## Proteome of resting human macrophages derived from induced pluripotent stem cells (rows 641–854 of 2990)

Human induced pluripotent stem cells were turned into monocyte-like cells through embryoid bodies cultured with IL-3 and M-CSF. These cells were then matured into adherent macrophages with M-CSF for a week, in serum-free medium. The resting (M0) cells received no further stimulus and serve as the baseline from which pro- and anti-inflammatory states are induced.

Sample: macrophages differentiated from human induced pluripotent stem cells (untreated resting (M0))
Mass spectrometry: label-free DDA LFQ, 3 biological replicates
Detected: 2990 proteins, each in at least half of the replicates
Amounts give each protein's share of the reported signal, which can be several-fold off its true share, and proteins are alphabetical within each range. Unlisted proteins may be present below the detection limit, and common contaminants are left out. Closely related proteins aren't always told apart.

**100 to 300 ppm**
ACSL4; ACTR1A; AFG3L2; ALDH7A1; ANPEP; AP1M1; AP2M1; AP3D1; APRT; ARAP1; ARF4; ARL6IP5; ASPH; ATG7; ATL3; ATP2B4; ATP5PB; ATP6V1H; B2M; BAX; C5AR1; CAMK2D; CAPNS1; CCAR2; CD68; CD84; CDV3; CHCHD3.
CKAP4; CLIC4; CNN2; COL3A1; CORO7; CPPED1; CRYZ; CSDE1; CSK; CSRP1; CTSH; CYB5R1; CYBA; CYC1; CYP27A1; DDAH2; DDX1; DDX17; DHX15; DLAT; DNM1L; DOCK10; EFTUD2; EHD1; EIF2S2; EIF3D; EIF3E; EIF3L.
EIF5B; ELAVL1; ELOB; ELOC; EML4; ENTPD1; EPHX1; ERAP1; ESD; ETF1; FDPS; FKBP15; FKBP3; FLOT1; FLOT2; FMNL1; G3BP1; GATM; GCN1; GDI1; GFPT1; GNA13; GPC4; GRHPR; GSTK1; GUSB; GYS1; H1-0.
HARS1; HEBP1; HINT1; HLA-A; HMGA1; HNRNPAB; HNRNPDL; HNRNPF; HP1BP3; HSD17B10; HSD17B12; HSPH1; ITGAL; KARS1; KHSRP; KTN1; LAMTOR3; LETM1; LMAN1; LMAN2; LMNB2; LRPAP1; LRRC59; MME; MOB1B; MYDGF; NACA; NAGA.
NAGLU; NANS; NAPA; NARS1; NCF2; NCSTN; NDUFS1; NIBAN1; NSFL1C; NUDC; NUDT5; OTUB1; PACSIN2; PAFAH1B1; PAPSS1; PARVG; PDLIM5; PFKFB2; PITPNB; PLA2G15; PLA2G7; PLD3; PLOD1; POR; PPP1R18; PPP1R7; PRDX4; PREP.
PRKACA/PRKACB; PRKAR2A; PRKCD; PSMB5; PSMB6; PSMC1; PSMC4; PSMC6; PSMD13; PSMD7; PSME2; PTGES3; PTGS1; PTMS; RAB7B; RAB8A; RASA1; RECQL; RPL29; RPL9; RPS12; RPS15; RPS26/RPS26P11; RPS6KA1; RTCB; SAFB; SCAMP2; SCIN.
SEC22B; SEC31A; SERPINB9; SF3B1; SF3B3; SGSH; SH3BP1/BARGIN; SLC16A3; SLC25A13; SMS; SNRNP70; SNX1; SNX12; SNX6; SPAG9; SPP1; SPTBN1; SSB; SSR4; STAB1; STK10; STRAP; STT3A; STX12; SUB1; SUCLA2; SUCLG1; SUCLG2.
SYNGR2; TECR; THOP1; TMED2; TMED9; TMPO; TMX1; TOR1AIP1; TRAP1; TTYH3; TUBB6; UBE2L3/UBE2L5; UQCRFS1/UQCRFS1P1; USP14; USP5; VAMP8; XPNPEP1; YWHAH.